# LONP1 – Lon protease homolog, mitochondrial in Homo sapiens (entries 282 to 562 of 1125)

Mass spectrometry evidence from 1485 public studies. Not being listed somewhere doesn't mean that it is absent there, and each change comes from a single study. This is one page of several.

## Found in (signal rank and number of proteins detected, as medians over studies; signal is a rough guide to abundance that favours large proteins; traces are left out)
HEK293 Flp-In cells  #790 of 8400 (1 study)
perirhinal cortex  #600 of 4900 (1 study)
LNCaP-abl cells  #370 of 1900 (1 study)
HSMM-C3 cells  #550 of 4100 (1 study)
NBL-S cells  #540 of 3900 (1 study)
NB4 cells  #610 of 4900 (2 studies, 480 to 740)
H460 cells  #600 of 4800 (2 studies, 560 to 630)
iPSC-derived cardioids  #590 of 4600 (1 study)
HEL92.1.7 cells  #660 of 5800 (1 study)
HFFF2 cells  #710 of 6700 (1 study)
adipocytes  #530 of 3700 (2 studies, 240 to 830)
LM3 cells  #640 of 5300 (1 study)
SGBS preadipocytes  #450 of 2600 (1 study)
fibroblasts (Homo sapiens with Human betaherpesvirus 5)  #730 of 6900 (1 study)
KG-1 cells  #680 of 6000 (1 study)
AML cells  #680 of 5800 (4 studies, 140 to 2200)
HFE cells  #360 of 1700 (1 study)
astrocytes  #560 of 4000 (3 studies, 320 to 1300)
Caco-2 cells  #600 of 4500 (7 studies, 310 to 1000)
pluripotent stem cells  #670 of 5600 (1 study)
embryonic stem cells  #760 of 7100 (6 studies, 650 to 1200)
placental villi (Homo sapiens with Zika virus)  #510 of 3200 (1 study)
T47D cells  #590 of 4300 (8 studies, middle half 470 to 980)
IGROV1 cells  #650 of 5200 (1 study)
SD-1 cells  #680 of 5700 (1 study)
HAP1 cells  #760 of 7000 (12 studies, middle half 400 to 910)
T-REx-293 cells  #760 of 7100 (2 studies, 630 to 900)
iPSC-derived endothelial cells  #750 of 6700 (1 study)
microglia  #780 of 7200 (1 study)
BT-20 cells  #710 of 6000 (2 studies, 430 to 1000)
liver  #630 of 4700 (20 studies, middle half 470 to 820)
hepatocyte-like cells  #530 of 3300 (1 study)
memory T cells  #680 of 5500 (1 study)
HFF-1 cells (Homo sapiens with Human betaherpesvirus 5)  #660 of 5100 (1 study)
transplanted colon organoids  #630 of 4700 (1 study)
SK-MEL-147 cells  #830 of 8000 (1 study)
SK-BR-3 cells  #690 of 5600 (3 studies, 460 to 3400)
medulloblastoma  #810 of 7700 (2 studies, 620 to 1000)
OMM2.5 cells  #540 of 3400 (1 study)
RT-112 cells  #470 of 2600 (1 study)
imBMEP-A cells  #550 of 3500 (1 study)
placenta barrier model  #790 of 7000 (1 study)
OVCAR-8 cells  #730 of 6000 (3 studies, 330 to 950)
limbal epithelial stem cells  #600 of 4100 (1 study)
KM12SM cells  #770 of 6700 (1 study)
HFFF-TERT fibroblasts (Homo sapiens with human cytomegalovirus)  #720 of 5800 (1 study)
fibroblasts (Homo sapiens with Murine respirovirus)  #810 of 7300 (1 study)
RS4;11 cells  #730 of 5800 (1 study)
Panc 10.05 cells  #700 of 5500 (1 study)
OPM-2 cells  #860 of 8100 (1 study)
SK-MEL-239 cells  #650 of 4700 (1 study)
metastatic pancreatic ductal adenocarcinoma tumor  #800 of 7000 (1 study)
WM-266-4 cells  #470 of 2500 (1 study)
C1R cells  #450 of 2200 (1 study)
RD cells (Homo sapiens with Enterovirus A71)  #490 of 2600 (1 study)
bone marrow mesenchymal stromal cells  #660 of 4800 (2 studies, 420 to 910)
NCI-H1568 cells  #810 of 7200 (1 study)
colon goblet cells  #790 of 6800 (1 study)
HaCaT cells (Homo sapiens with Human alphaherpesvirus 1)  #730 of 5800 (1 study)
A-498 cells  #710 of 5300 (2 studies, 560 to 860)
bone marrow stromal stem cells  #590 of 3700 (1 study)
pancreatic duct-like organoids  #700 of 5200 (2 studies, 610 to 780)
hepatocyte spheroids  #550 of 3200 (3 studies, 380 to 570)
induced neurons  #750 of 5900 (5 studies, 560 to 1700)
HEK293T cells  #710 of 5300 (46 studies, middle half 580 to 1000)
MOLT-16 cells  #570 of 3400 (1 study)
jejunal enteroids  #810 of 6700 (1 study)
glioblastoma stem cells  #530 of 2900 (2 studies, 210 to 850)
H441 cells  #860 of 7600 (3 studies, 760 to 1200)
ovarian tumor  #850 of 7300 (3 studies, 670 to 1300)
Calu-3 cells (Homo sapiens with Severe acute respiratory syndrome coronavirus 2)  #850 of 7400 (4 studies, 450 to 1100)
SK-N-SH cells (Homo sapiens with Severe acute respiratory syndrome coronavirus 2)  #680 of 4600 (1 study)
SUIT-2.028 cells  #420 of 1700 (1 study)
HEK293 cells  #740 of 5500 (51 studies, middle half 530 to 1100)
ReN-derived astrocytes  #480 of 2300 (1 study)
H9 embryonic stem cells  #680 of 4600 (1 study)
SKM-1 cells  #780 of 6000 (1 study)
embryoid bodies  #850 of 7200 (1 study)
prostate cancer cells  #680 of 4500 (4 studies, 150 to 810)
RD cells  #880 of 7700 (2 studies, 310 to 1500)
MDA-MB-231 cells  #660 of 4300 (38 studies, middle half 480 to 880)
sensorimotor cortex  #570 of 3200 (1 study)
mesangial cells  #840 of 6800 (1 study)
HepG2 cells  #770 of 5800 (21 studies, middle half 400 to 1100)
LUHMES cells  #700 of 4700 (2 studies, 430 to 960)
ABC-1 cells  #580 of 3300 (1 study)
placental villi  #580 of 3200 (1 study)
interventricular septum  #750 of 5400 (1 study)
NT2 cells  #800 of 6100 (2 studies, 630 to 970)
Tig120 fibroblasts  #600 of 3500 (1 study)
naive T cells  #760 of 5400 (1 study)
glioma stem cells  #870 of 7000 (3 studies, 660 to 1000)
jejunal enterocytes  #810 of 6200 (1 study)
lentoid bodies  #970 of 8700 (1 study)
differentiated neurons  #590 of 3200 (1 study)
HPB-ALL cells  #590 of 3200 (1 study)
BE(2)-C cells  #770 of 5400 (2 studies, 300 to 1200)
iPSC-derived neurons  #860 of 6800 (6 studies, 600 to 1600)
iPSC-derived neuronal cells  #920 of 7600 (1 study)
liver sinusoidal endothelial cells  #870 of 6800 (1 study)
prostate tumor xenograft  #410 of 1500 (1 study)
lung tumor  #730 of 4700 (5 studies, 400 to 2800)
SiHa cells (Homo sapiens with Human papillomavirus type 16)  #660 of 3900 (1 study)
retina  #680 of 4100 (2 studies, 310 to 1000)
SW620 cells  #750 of 5000 (6 studies, 420 to 960)
left atrial appendage  #500 of 2200 (1 study)
tumor pericytes  #790 of 5600 (1 study)
LGG275 astrocytoma cells  #770 of 5300 (1 study)
LNCaP AI cells  #870 of 6700 (1 study)
CD4+ T cells  #770 of 5200 (4 studies, 400 to 860)
activated CD4+ T cells  #630 of 3400 (1 study)
MCF10A cells  #720 of 4500 (10 studies, middle half 510 to 900)
NLF cells  #640 of 3600 (1 study)
trophectoderm stem cells  #590 of 3000 (1 study)
MOLM-13 cells  #750 of 4800 (4 studies, 180 to 1200)
choroid plexus organoids  #850 of 6300 (1 study)
A549 cells  #850 of 6200 (30 studies, middle half 540 to 1100)
dermal microvascular endothelial cells  #880 of 6700 (2 studies, 340 to 1400)
QH cells  #640 of 3500 (1 study)
OV81.2 cells  #920 of 7200 (1 study)
A375R cells  #820 of 5600 (1 study)
pleura  #810 of 5500 (1 study)
temporal cortex  #760 of 4800 (2 studies, 660 to 850)
neuroblastoma cells  #570 of 2700 (2 studies, 550 to 590)
CaOV3 cells  #780 of 5000 (1 study)
KARPAS-45 cells  #640 of 3400 (1 study)
soleus muscle  #750 of 4700 (2 studies, 670 to 830)
head and neck squamous cell carcinoma tumor  #1100 of 9200 (1 study)
chorionic villi  #370 of 1100 (2 studies, 210 to 530)
A549 cells (Homo sapiens with Influenza B virus)  #800 of 5300 (1 study)
heart  #580 of 2800 (5 studies, 380 to 1200)
P12-ICHIKAWA cells  #640 of 3300 (1 study)
iPSC-derived astrocytes  #910 of 6800 (4 studies, 260 to 1300)
Caki-2 cells  #630 of 3300 (1 study)
primary hepatocytes  #780 of 4900 (3 studies, 760 to 920)
patient-derived tumoroids  #900 of 6600 (1 study)
THP-1 cells (Homo sapiens with Mycobacterium marinum)  #610 of 3100 (1 study)
MelJuSo cells  #790 of 5000 (2 studies, 330 to 1200)
SeAx cells  #660 of 3500 (1 study)
brown adipocytes  #620 of 3100 (1 study)
PEER cells  #650 of 3400 (1 study)
trophoblast stem cells  #810 of 5200 (2 studies, 600 to 1000)
cancer-associated fibroblasts  #930 of 6700 (2 studies, 540 to 1300)
induced regulatory T cells  #670 of 3500 (1 study)
ACH-3P cells  #580 of 2600 (1 study)
Caki-1 cells  #540 of 2200 (3 studies, 460 to 900)
HGEK-16 gingival keratinocytes (Homo sapiens with Aggregatibacter actinomycetemcomitans)  #660 of 3300 (1 study)
medulloblastoma tumor  #1000 of 8300 (1 study)
HT-1080 cells  #810 of 5000 (5 studies, 380 to 1200)
H1792 cells  #620 of 2900 (1 study)
cardiac organoids  #830 of 5200 (2 studies, 710 to 950)
trophectoderm-like cells  #1100 of 8600 (1 study)
CD8+ CAR-T cells  #920 of 6400 (1 study)
synovial fibroblasts  #890 of 6000 (1 study)
U251 cells  #850 of 5400 (3 studies, 820 to 880)
macrophages  #700 of 3600 (2 studies, 410 to 990)
colon mucosa  #710 of 3700 (4 studies, 460 to 970)
sonicate fluid  #610 of 2700 (1 study)
iPSC-derived astrocytes (Homo sapiens with JC polyomavirus)  #1000 of 7600 (1 study)
OVSAHO cells  #830 of 5000 (1 study)
WPMY-1 cells  #650 of 3100 (1 study)
ChiPS4 cells  #730 of 3900 (1 study)
HGEK-16 gingival keratinocytes (Homo sapiens with Aggregatibacter aphrophilus with Aggregatibacter actinomycetemcomitans)  #680 of 3300 (1 study)
glioblastoma tumor  #660 of 3100 (1 study)
breast tumor  #760 of 4100 (7 studies, 430 to 2200)
middle temporal gyrus  #680 of 3200 (1 study)
substantia nigra  #680 of 3200 (4 studies, 290 to 1100)
NCI-H838 cells  #670 of 3100 (1 study)
NCI-H23 cells  #880 of 5400 (2 studies, 390 to 1400)
blood platelets  #720 of 3700 (2 studies, 450 to 1000)
triple-negative breast cancer cells  #570 of 2300 (1 study)
BT40 cells  #820 of 4600 (1 study)
DLD-1 cells  #780 of 4200 (8 studies, middle half 610 to 1000)
prostate  #820 of 4700 (2 studies, 650 to 990)
iPSC-derived microglia  #830 of 4800 (4 studies, 680 to 900)
lung microvascular endothelial cells  #810 of 4600 (1 study)
SW1710 cells  #600 of 2500 (1 study)
glioblastoma  #720 of 3600 (7 studies, 510 to 1000)
liver microtissues  #440 of 1300 (1 study)
exocrine pancreas  #920 of 5800 (2 studies, 660 to 1200)
monocyte-derived mature dendritic cells (Homo sapiens with Human alphaherpesvirus 2)  #760 of 3900 (1 study)
stem cell-derived islets  #830 of 4700 (1 study)
hippocampus  #780 of 4100 (4 studies, 460 to 1200)
NCI-H1975 cells  #900 of 5500 (2 studies, 480 to 1300)
A549-ACE2 cells (Homo sapiens with Severe acute respiratory syndrome coronavirus 2)  #920 of 5700 (3 studies, 440 to 1400)
olfactory neuroepithelial cells  #660 of 2900 (1 study)
AC16 cells  #980 of 6500 (2 studies, 840 to 1100)
MRC-5 cells (Homo sapiens with Simian adenovirus Y25 with Severe acute respiratory syndrome coronavirus 2)  #940 of 5900 (1 study)
Burkitt lymphoma tumor  #850 of 4900 (1 study)
myocardium  #660 of 2800 (1 study)
melanoma  #1100 of 7300 (3 studies, 650 to 1500)
HGEK-16 gingival keratinocytes (Homo sapiens with Aggregatibacter aphrophilus)  #710 of 3300 (1 study)
LM2 cells  #1100 of 7400 (1 study)
CD8+ T cells  #640 of 2600 (3 studies, 500 to 1300)
SK-N-BE(2)-C cells  #860 of 4700 (1 study)
iPSC-derived cortical neurons  #920 of 5500 (2 studies, 200 to 1600)
lung alveoli  #510 of 1700 (1 study)
A549-ACE2 cells  #940 of 5700 (3 studies, 400 to 1400)
CHP-212 cells  #550 of 1900 (1 study)
N/TERT keratinocytes  #860 of 4700 (1 study)
bile duct  #850 of 4600 (1 study)
colorectal cancer organoids  #850 of 4600 (4 studies, 290 to 1400)
2-cell embryo  #980 of 6100 (1 study)
mesenchymal stem cells  #870 of 4800 (4 studies, 370 to 1000)
HK-2 cells (Homo sapiens with Severe acute respiratory syndrome coronavirus 2)  #830 of 4300 (1 study)
HUVEC  #980 of 6000 (7 studies, 530 to 1900)
SW48 cells  #740 of 3400 (1 study)
LP-1 cells  #1100 of 8100 (1 study)
diffuse intrinsic pontine glioma cells  #650 of 2600 (1 study)
peripheral blood leukocytes  #810 of 4100 (1 study)
VCaP cells  #1000 of 6300 (2 studies, 400 to 1600)
mature monocyte-derived dendritic cells (Homo sapiens with human herpesvirus 2)  #790 of 3800 (1 study)
bone marrow stromal cells  #680 of 2800 (2 studies, 540 to 820)
cytotrophoblast progenitor cells  #690 of 2900 (1 study)
GAMG cells  #1100 of 7000 (2 studies, 750 to 1400)
MCF-7 cells  #870 of 4600 (31 studies, middle half 670 to 1200)
synovial membrane  #1100 of 7000 (1 study)
tubulointerstitium  #460 of 1300 (1 study)
Patu-T cells  #680 of 2800 (1 study)
blastocyst  #980 of 5800 (1 study)
bone marrow mesenchymal stem cells  #960 of 5500 (2 studies, 790 to 1100)
dental pulp stem cells  #850 of 4400 (1 study)
skin organoid epidermis  #1100 of 7100 (1 study)
femoral artery  #780 of 3600 (1 study)
colorectal tumor  #830 of 4000 (5 studies, 430 to 1100)
honeycomb cyst airway  #770 of 3500 (1 study)
stem cell-derived cardiomyocyte aggregates  #820 of 4000 (1 study)
CHME3 cells  #800 of 3800 (1 study)
cholangiocytes  #1100 of 7500 (1 study)
conventional CD4+ T cells  #720 of 3000 (1 study)
SW1990 cells  #1100 of 7000 (1 study)
germinal vesicle oocytes  #1000 of 6000 (1 study)
HBEC3-KT cells  #900 of 4600 (1 study)
NIH:OVCAR-3 cells  #930 of 4900 (1 study)
AC16 cells (Homo sapiens with Severe acute respiratory syndrome coronavirus 2)  #880 of 4400 (1 study)
internal thoracic artery endothelial cells  #730 of 3000 (1 study)
thyroid gland  #840 of 4000 (3 studies, 640 to 950)
breast  #870 of 4200 (4 studies, 610 to 1200)
exocrine pancreas parenchyma  #660 of 2500 (1 study)
OVCAR-3 cells  #1100 of 7300 (3 studies, 690 to 1200)
frontal cortex  #810 of 3700 (5 studies, 280 to 1300)
HFE145 cells  #660 of 2400 (1 study)
3D bone model  #780 of 3300 (1 study)
pancreatic tumor epithelium  #760 of 3200 (1 study)
liver metastasis  #1100 of 7000 (1 study)
QBI-293 cells  #1100 of 7000 (1 study)
HGEK-16 gingival keratinocytes  #750 of 3100 (1 study)
fibroblasts  #1000 of 5700 (6 studies, 580 to 1600)
mobilized peripheral blood CD34+ cells  #1200 of 8300 (1 study)
LN-229 cells  #600 of 2000 (2 studies, 490 to 720)
kidney tubules  #960 of 5000 (1 study)
HSB-2 cells  #790 of 3300 (1 study)
SQ20B cells  #780 of 3200 (1 study)
LOUCY cells  #820 of 3600 (1 study)
cerebral cortex  #1000 of 5500 (5 studies, 700 to 1500)
KURAMOCHI cells  #980 of 5100 (1 study)
pancreatic cancer cell lines  #810 of 3500 (1 study)
adipose tissue mast cells  #750 of 3000 (1 study)
brain microvascular endothelial cells  #960 of 4900 (5 studies, 730 to 1800)
CCRF-CEM cells  #830 of 3600 (1 study)
olfactory bulb  #770 of 3000 (2 studies, 690 to 850)
PL45 cells  #690 of 2500 (1 study)
VL-17A cells  #1100 of 6100 (1 study)
coronary artery endothelial cells  #870 of 3900 (4 studies, 440 to 1200)
EA.hy926 cells  #1200 of 7900 (2 studies, 1200 to 1300)
skeletal muscle myotubes  #820 of 3400 (2 studies, 290 to 1400)
ECRF24 cells  #810 of 3300 (1 study)
HSC-6 cells  #800 of 3200 (1 study)
chronic lymphocytic leukemia cells  #870 of 3800 (3 studies, 450 to 1100)
amniotic fluid cells  #740 of 2700 (1 study)
coronary artery smooth muscle cells  #850 of 3600 (2 studies)
CD3+ T cells  #790 of 3100 (1 study)
OCI cells  #760 of 2900 (1 study)
monocyte-derived mature dendritic cells  #890 of 3900 (1 study)
SEM cells  #1300 of 8100 (1 study)
regulatory T cells  #790 of 3100 (1 study)
right atrial appendage  #900 of 3900 (1 study)
hTERT RPE-1 cells  #1200 of 7100 (3 studies, 720 to 2500)
HD-MB03 cells  #940 of 4300 (2 studies, 890 to 1000)
DAOY cells  #1100 of 5900 (2 studies, 620 to 1600)
hTERT-BJ-5ta fibroblasts  #690 of 2300 (1 study)